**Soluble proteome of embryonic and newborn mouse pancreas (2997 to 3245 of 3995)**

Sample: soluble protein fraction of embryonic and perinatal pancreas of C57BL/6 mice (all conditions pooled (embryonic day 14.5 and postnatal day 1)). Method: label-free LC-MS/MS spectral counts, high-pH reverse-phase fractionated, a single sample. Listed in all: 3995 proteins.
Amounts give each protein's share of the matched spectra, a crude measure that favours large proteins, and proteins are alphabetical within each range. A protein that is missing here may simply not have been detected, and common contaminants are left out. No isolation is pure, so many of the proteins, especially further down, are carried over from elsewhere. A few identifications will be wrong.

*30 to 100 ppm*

| Symbol | Name | Known location |
| --- | --- | --- |
| 2310035C23Rik | Protein 2310035C23Rik |  |
| 9030624J02Rik | Protein 9030624J02Rik |  |
| Aamp | Protein Aamp |  |
| Abhd16a | Phosphatidylserine lipase ABHD16A | membrane |
| Adam17 | Disintegrin and metalloproteinase domain-containing protein 17 | cell membrane and secreted |
| Agpat1 | 1-acyl-sn-glycerol-3-phosphate acyltransferase alpha | endoplasmic reticulum |
| Agt | Angiotensinogen | secreted |
| Ahcyl2 | Putative adenosylhomocysteinase 3 | cytoplasm and microsome |
| Akt1s1 | Proline-rich AKT1 substrate 1 |  |
| Akt2 | RAC-beta serine/threonine-protein kinase | cytoplasm and nucleus |
| Aldh1a2 | Retinal dehydrogenase 2 | cytoplasm |
| Alg8 | Dolichyl pyrophosphate Glc1Man9GlcNAc2 alpha-1,3-glucosyltransferase | endoplasmic reticulum |
| Amy1 | Alpha-amylase 1 | secreted |
| Anks1a | Ankyrin repeat and SAM domain-containing protein 1A | cytoplasm and cell projection |
| Ano6 | Anoctamin-6 | cell membrane |
| Apoo | MICOS complex subunit Mic26 | mitochondrion and endoplasmic reticulum |
| Arfgap2 | ADP-ribosylation factor GTPase-activating protein 2 | cytoplasm and Golgi |
| Arfgap3 | ADP-ribosylation factor GTPase-activating protein 3 | cytoplasm and Golgi |
| Arfgef2 | Brefeldin A-inhibited guanine nucleotide-exchange protein 2 | cytoplasm and membrane |
| Arl6ip5 | PRA1 family protein 3 | endoplasmic reticulum and cell membrane |
| Arl8a | ADP-ribosylation factor-like protein 8A | late endosome membrane and lysosome |
| Armcx3 | Armadillo repeat-containing X-linked protein 3 | mitochondrion and cytoplasm |
| Atf2 | Cyclic AMP-dependent transcription factor ATF-2 |  |
| Aurkb | Aurora kinase B | nucleus and chromosome |
| AW551984 | Protein AW551984 |  |
| Baz1a | Bromodomain adjacent to zinc finger domain protein 1A |  |
| Bckdha | 2-oxoisovalerate dehydrogenase subunit alpha, mitochondrial |  |
| Bola1 | BolA-like protein 1 | mitochondrion |
| Cavin2 | Caveolae-associated protein 2 | cytoplasm and cytosol |
| Ccdc43 | Coiled-coil domain-containing protein 43 |  |
| Cda | Cytidine deaminase |  |
| Cdc27 | Cell division cycle protein 27 homolog | nucleus and cytoplasm |
| Cdh5 | Cadherin-5 | cell junction and adherens junction |
| Cdk6 | Cyclin-dependent kinase 6 | cytoplasm and nucleus |
| Cdyl | Chromodomain Y-like protein | nucleus and chromosome |
| Cenpv | Centromere protein V | chromosome and centromere |
| Ces1d | Carboxylesterase 1D | endoplasmic reticulum and cytoplasm |
| Cetn3 | Centrin-3 | cytoplasm and cytoskeleton |
| Cggbp1 | CGG triplet repeat-binding protein 1 | nucleus |
| Cgnl1 | Cingulin-like protein 1 | cell junction and tight junction |
| Cirbp | Cold-inducible RNA-binding protein | nucleus and nucleoplasm |
| Cldnd1 | Claudin domain-containing protein 1 | cell junction and tight junction |
| Cmas | N-acylneuraminate cytidylyltransferase | nucleus |
| Cnot9 | CCR4-NOT transcription complex subunit 9 | nucleus and cytoplasm |
| Coq4 | Ubiquinone biosynthesis protein COQ4 homolog, mitochondrial |  |
| Cpq | Carboxypeptidase Q | endoplasmic reticulum and Golgi |
| Crlf3 | Cytokine receptor-like factor 3 | cytoplasm |
| Csk | Tyrosine-protein kinase CSK | cytoplasm and cell membrane |
| Ctdspl2 | CTD small phosphatase-like protein 2 |  |
| Dcun1d1 | DCN1-like protein 1 | nucleus and cytoplasm |
| Ddx20 | Probable ATP-dependent RNA helicase DDX20 | cytoplasm and nucleus |
| Decr2 | Peroxisomal 2,4-dienoyl-CoA reductase [(3E)-enoyl-CoA-producing] | peroxisome |
| Dhcr7 | 7-dehydrocholesterol reductase | endoplasmic reticulum |
| Dhx57 | Putative ATP-dependent RNA helicase DHX57 |  |
| Dlgap4 | Disks large-associated protein 4 |  |
| Dnajb4 | DnaJ homolog subfamily B member 4 | cytoplasm and cell membrane |
| Dtd1 | D-aminoacyl-tRNA deacylase 1 | nucleus and cytoplasm |
| Dtd2 | D-aminoacyl-tRNA deacylase 2 | cytoplasm |
| Dync2h1 | Cytoplasmic dynein 2 heavy chain 1 | cytoplasm and cytoskeleton |
| Edem3 | ER degradation-enhancing alpha-mannosidase-like protein 3 | endoplasmic reticulum |
| Eif2b3 | Translation initiation factor eIF2B subunit gamma |  |
| Eif2d | Eukaryotic translation initiation factor 2D |  |
| Eif4e2 | Eukaryotic translation initiation factor 4E type 2 |  |
| Enpp4 | Bis(5'-adenosyl)-triphosphatase enpp4 | cell membrane |
| Entpd2 | Ectonucleoside triphosphate diphosphohydrolase 2 | cell membrane |
| Epm2aip1 | EPM2A-interacting protein 1 | endoplasmic reticulum |
| Epn1 | Epsin-1 | cytoplasm and cell membrane |
| Ergic3 | Endoplasmic reticulum-Golgi intermediate compartment protein 3 |  |
| Exoc5 | Exocyst complex component 5 |  |
| Fcgrt | IgG receptor FcRn large subunit p51 | cell membrane and endosome membrane |
| Fdx1 | Adrenodoxin, mitochondrial | mitochondrion |
| Fhl3 | Four and a half LIM domains protein 3 | nucleus and cytoplasm |
| Fmc1 | Protein FMC1 homolog | mitochondrion |
| Fntb | Protein farnesyltransferase subunit beta |  |
| Fxn | Frataxin, mitochondrial | mitochondrion and cytoplasm |
| Gatd1 | Glutamine amidotransferase-like class 1 domain-containing protein 1 | secreted and early endosome |
| Gins2 | DNA replication complex GINS protein PSF2 | nucleus and chromosome |
| Gm20441 | Protein Gm20441 |  |
| Gm2a | Ganglioside GM2 activator | lysosome |
| Gnmt | Glycine N-methyltransferase | cytoplasm |
| Golph3 | Golgi phosphoprotein 3 | Golgi and mitochondrion |
| Gosr2 | Golgi SNAP receptor complex member 2 |  |
| Gp2 | Pancreatic secretory granule membrane major glycoprotein GP2 | zymogen granule membrane and secreted |
| Gpx3 | Glutathione peroxidase 3 | secreted |
| Grwd1 | Glutamate-rich WD repeat-containing protein 1 | nucleus and nucleolus |
| Gsk3a | Glycogen synthase kinase-3 alpha |  |
| Gucy1a1 | Guanylate cyclase soluble subunit alpha-1 | cytoplasm |
| Gulo | L-gulonolactone oxidase | microsome membrane and endoplasmic reticulum |
| Hax1 | HCLS1-associated protein X-1 | mitochondrion and endoplasmic reticulum |
| Hdhd2 | Haloacid dehalogenase-like hydrolase domain-containing protein 2 |  |
| Hexa | Beta-hexosaminidase subunit alpha | lysosome |
| Hid1 | Protein HID1 | cytoplasm and Golgi |
| Hook1 | Protein Hook homolog 1 | cytoplasm and cytoskeleton |
| Hspbp1 | Hsp70-binding protein 1 |  |
| Ift25 | Intraflagellar transport protein 25 homolog | cell projection and cilium |
| Ighg2b | Immunoglobulin heavy constant gamma 2B | cell membrane and secreted |
| Impa2 | Inositol monophosphatase 2 | cytoplasm |
| Ina | Alpha-internexin |  |
| Isg20l2 | Interferon-stimulated 20 kDa exonuclease-like 2 | nucleus and nucleolus |
| Jmy | Junction-mediating and -regulatory protein | nucleus and cytoplasmic vesicle |
| Kctd5 | BTB/POZ domain-containing protein KCTD5 | cytoplasm and cytosol |
| Kdelr1 | ER lumen protein retaining receptor |  |
| Keap1 | Kelch-like ECH-associated protein 1 | cytoplasm and nucleus |
| Kif21a | Kinesin-like protein KIF21A |  |
| Kifbp | KIF-binding protein | cytoplasm and cytoskeleton |
| Kng1 | Kininogen-1 | secreted and extracellular space |
| Kntc1 | Kinetochore-associated protein 1 | cytoplasm and nucleus |
| Lamtor2 | Ragulator complex protein LAMTOR2 |  |
| Lamtor3 | Ragulator complex protein LAMTOR3 | late endosome membrane |
| Leo1 | RNA polymerase-associated protein LEO1 | nucleus |
| Lgals9 | Galectin-9 |  |
| Lmf2 | Lipase maturation factor 2 | endoplasmic reticulum |
| Lpcat1 | Lysophosphatidylcholine acyltransferase 1 | endoplasmic reticulum and Golgi |
| Lrch4 | Leucine-rich repeat and calponin homology domain-containing protein 4 | cell membrane |
| Lypla1 | Acyl-protein thioesterase 1 |  |
| Map2k4 | Dual specificity mitogen-activated protein kinase kinase 4 | cytoplasm and nucleus |
| Mapk9 | Mitogen-activated protein kinase 9 | cytoplasm and nucleus |
| Marchf5 | E3 ubiquitin-protein ligase MARCHF5 | mitochondrion and endoplasmic reticulum |
| Mcl1 | Induced myeloid leukemia cell differentiation protein Mcl-1 homolog | membrane and cytoplasm |
| Mcrip1 | Mapk-regulated corepressor-interacting protein 1 | nucleus and cytoplasm |
| Mdp1 | Magnesium-dependent phosphatase 1 |  |
| Mecp2 | Methyl-CpG-binding protein 2 | nucleus |
| Memo1 | Protein MEMO1 |  |
| Metap1 | Methionine aminopeptidase 1 | cytoplasm |
| Mgat2 | Alpha-1,6-mannosyl-glycoprotein 2-beta-N-acetylglucosaminyltransferase | Golgi |
| Mocs3 | Adenylyltransferase and sulfurtransferase MOCS3 | cytoplasm and cytosol |
| Mpdu1 | Mannose-P-dolichol utilization defect 1 protein | membrane |
| Mrpl11 | Large ribosomal subunit protein uL11m | mitochondrion |
| Mrpl2 | 39S ribosomal protein L2, mitochondrial |  |
| Mrpl41 | Large ribosomal subunit protein mL41 | mitochondrion |
| Mrpl9 | 39S ribosomal protein L9, mitochondrial |  |
| Mrto4 | mRNA turnover protein 4 homolog | nucleus and nucleolus |
| Mtfr1l | Protein Mtfr1l |  |
| Mtmr2 | Phosphatidylinositol-3,5-bisphosphate 3-phosphatase MTMR2 | cytoplasm and early endosome membrane |
| Mtx1 | Metaxin-1 | mitochondrion |
| Mvp | Major vault protein | cytoplasm and nucleus |
| Mylk | Myosin light chain kinase, smooth muscle | cytoplasm and cell projection |
| Naa16 | N-alpha-acetyltransferase 16, NatA auxiliary subunit |  |
| Naa30 | N-alpha-acetyltransferase 30 | cytoplasm and nucleus |
| Ncapg2 | Condensin-2 complex subunit G2 | nucleus |
| Ndufa11 | NADH dehydrogenase [ubiquinone] 1 alpha subcomplex subunit 11 | mitochondrion |
| Ndufaf7 | Protein arginine methyltransferase NDUFAF7, mitochondrial | mitochondrion |
| Nfu1 | NFU1 iron-sulfur cluster scaffold homolog, mitochondrial | mitochondrion and cytoplasm |
| Nob1 | RNA-binding protein NOB1 | nucleus |
| Nqo2 | Ribosyldihydronicotinamide dehydrogenase [quinone] | cytoplasm |
| Nt5c | 5'(3')-deoxyribonucleotidase, cytosolic type |  |
| Nub1 | NEDD8 ultimate buster 1 | nucleus |
| Nup37 | Nucleoporin Nup37 | chromosome and centromere |
| Nusap1 | Nucleolar and spindle-associated protein 1 | cytoplasm and nucleus |
| Orc2 | Origin recognition complex subunit 2 |  |
| Pacs1 | Phosphofurin acidic cluster sorting protein 1 | Golgi |
| Paip2 | Polyadenylate-binding protein-interacting protein 2 | cytoplasm |
| Pald1 | Paladin | cytoplasm and cytosol |
| Papss2 | Bifunctional 3'-phosphoadenosine 5'-phosphosulfate synthase 2 |  |
| Pard3 | Pard3 protein |  |
| Pcbd1 | Pterin-4-alpha-carbinolamine dehydratase | cytoplasm and nucleus |
| Pcsk1 | Neuroendocrine convertase 1 | cytoplasmic vesicle and secretory vesicle |
| Pdcl3 | Phosducin-like protein 3 | cytoplasm and perinuclear region |
| Pef1 | Peflin | cytoplasm and endoplasmic reticulum |
| Piezo1 | Piezo-type mechanosensitive ion channel component 1 | endoplasmic reticulum and cell membrane |
| Plbd2 | Putative phospholipase B-like 2 | lysosome |
| Pnpo | Pyridoxine-5'-phosphate oxidase |  |
| Podxl | Podocalyxin | apical cell membrane and cell projection |
| Pole3 | DNA polymerase epsilon subunit 3 | nucleus |
| Pon2 | Serum paraoxonase/arylesterase 2 | membrane |
| Pou2f1 | POU domain, class 2, transcription factor 1 |  |
| Ppp1cc | Serine/threonine-protein phosphatase PP1-gamma catalytic subunit | cytoplasm and nucleus |
| Prcp | Lysosomal Pro-X carboxypeptidase | lysosome |
| Psen1 | Presenilin-1 | endoplasmic reticulum and Golgi |
| Psmd9 | 26S proteasome non-ATPase regulatory subunit 9 |  |
| Psmg2 | Proteasome assembly chaperone 2 | nucleus |
| Pum2 | Pumilio homolog 2 |  |
| Rab21 | Ras-related protein Rab-21 | endoplasmic reticulum and Golgi |
| Rab3a | Ras-related protein Rab-3A | cytoplasm and cytosol |
| Racgap1 | Rac GTPase-activating protein 1 | nucleus and cytoplasm |
| Rala | Ras-related protein Ral-A | cell membrane and cleavage furrow |
| Rbm6 | Protein Rbm6 |  |
| Rbpms | RNA-binding protein with multiple splicing | nucleus and cytoplasm |
| Reps1 | RalBP1-associated Eps domain-containing protein 1 | membrane and clathrin-coated pit |
| Rfx3 | Transcription factor RFX3 | nucleus |
| Rnase4 | Ribonuclease 4 | secreted |
| Ror2 | Tyrosine-protein kinase transmembrane receptor ROR2 | cell membrane |
| Rraga | Ras-related GTP-binding protein A | cytoplasm and nucleus |
| Rreb1 | Ras-responsive element-binding protein 1 | nucleus |
| Rrp1 | Ribosomal RNA processing protein 1 homolog A | nucleus and nucleolus |
| Rtn4ip1 | Reticulon-4-interacting protein 1, mitochondrial |  |
| Rxra | Retinoic acid receptor RXR-alpha | nucleus and cytoplasm |
| Saal1 | Protein SAAL1 | nucleus |
| Sbds | Ribosome maturation protein SBDS | cytoplasm and nucleus |
| Scamp1 | Secretory carrier-associated membrane protein 1 | Golgi and recycling endosome membrane |
| Scpep1 | Retinoid-inducible serine carboxypeptidase | secreted |
| Scrn2 | Secernin-2 |  |
| Scyl1 | N-terminal kinase-like protein | cytoplasm and cytoskeleton |
| Sdc4 | Syndecan-4 | membrane and secreted |
| Sdcbp | Syntenin-1 |  |
| Sephs2 | Selenide, water dikinase 2 |  |
| Sept8 | Septin-8 |  |
| Sgf29 | SAGA-associated factor 29 | nucleus |
| Sh3kbp1 | SH3 domain-containing kinase-binding protein 1 | cytoplasm and cytoskeleton |
| Sirpa | Signal-regulatory protein alpha |  |
| Slc1a5 | Neutral amino acid transporter ASCT2 |  |
| Slc25a22 | Mitochondrial glutamate carrier 1 |  |
| Slc44a3 | Choline transporter-like protein 3 | membrane |
| Slx9 | Ribosome biogenesis protein SLX9 homolog | nucleus and nucleolus |
| Smg1 | Serine/threonine-protein kinase SMG1 |  |
| Snapin | SNARE-associated protein Snapin | membrane and cytoplasm |
| Snx33 | Sorting nexin-33 | cytoplasm and cytosol |
| Spns1 | Protein spinster homolog 1 |  |
| Sptlc1 | Serine palmitoyltransferase 1 | endoplasmic reticulum |
| Stim1 | Stromal interaction molecule 1 | cell membrane and endoplasmic reticulum |
| Stim2 | Stromal interaction molecule 2 | endoplasmic reticulum |
| Stk39 | STE20/SPS1-related proline-alanine-rich protein kinase | cytoplasm and nucleus |
| Stx2 | Syntaxin-2 | membrane |
| Stx8 | Syntaxin-8 | membrane |
| Sytl4 | Synaptotagmin-like protein 4 | membrane and cytoplasmic vesicle |
| Syvn1 | E3 ubiquitin-protein ligase synoviolin |  |
| Tamm41 | RIKEN cDNA 1500001M20 |  |
| Tbk1 | Serine/threonine-protein kinase TBK1 | cytoplasm |
| Tdp1 | Tyrosyl-DNA phosphodiesterase 1 |  |
| Tdrkh | Tudor and KH domain-containing protein | cytoplasm and mitochondrion |
| Timm17b | Mitochondrial import inner membrane translocase subunit Tim17-B | mitochondrion |
| Tmed11 | Transmembrane emp24 domain-containing protein 11 | endoplasmic reticulum |
| Tmed3 | Transmembrane emp24 domain-containing protein 3 | endoplasmic reticulum and Golgi |
| Tmem256 | Transmembrane protein 256 | membrane |
| Topbp1 | DNA topoisomerase 2-binding protein 1 | nucleus and chromosome |
| Tra2a | Transformer-2 protein homolog alpha |  |
| Trim24 | Transcription intermediary factor 1-alpha | nucleus and cytoplasm |
| Trim33 | E3 ubiquitin-protein ligase TRIM33 |  |
| Trio | Triple functional domain protein | cytoplasm and cell projection |
| Trpm7 | Transient receptor potential cation channel subfamily M member 7 | cell membrane and cytoplasmic vesicle membrane |
| Tsr1 | Pre-rRNA-processing protein TSR1 homolog | nucleus and nucleolus |
| Ttc13 | Protein Ttc13 |  |
| Ttc3 | E3 ubiquitin-protein ligase TTC3 | nucleus and cytoplasm |
| Txn2 | Thioredoxin |  |
| Uba5 | Ubiquitin-like modifier-activating enzyme 5 | cytoplasm and nucleus |
| Ubr1 | E3 ubiquitin-protein ligase UBR1 | cytoplasm and cytosol |
| Ubxn4 | UBX domain-containing protein 4 | endoplasmic reticulum and nucleus |
| Uhrf2 | E3 ubiquitin-protein ligase UHRF2 | nucleus and chromosome |
| Usp3 | Ubiquitin carboxyl-terminal hydrolase |  |
| Vbp1 | Prefoldin subunit 3 | cytoplasm and nucleus |
| Vgf | Neurosecretory protein VGF | secreted and cytoplasmic vesicle |
| Wdfy1 | WD repeat and FYVE domain-containing protein 1 | early endosome |
| Xpnpep3 | Xaa-Pro aminopeptidase 3 | mitochondrion and cytoplasm |
| Yap1 | Transcriptional coactivator YAP1 | cytoplasm and nucleus |
| Zc3h7b | Protein Zc3h7b |  |
| Zfp295 | Protein Zfp295 |  |
| Zmym3 | Zinc finger MYM-type protein 3 |  |
| Znf24 | Zinc finger protein 24 | nucleus |
| Zzef1 | Zinc finger ZZ-type and EF-hand domain-containing protein 1 |  |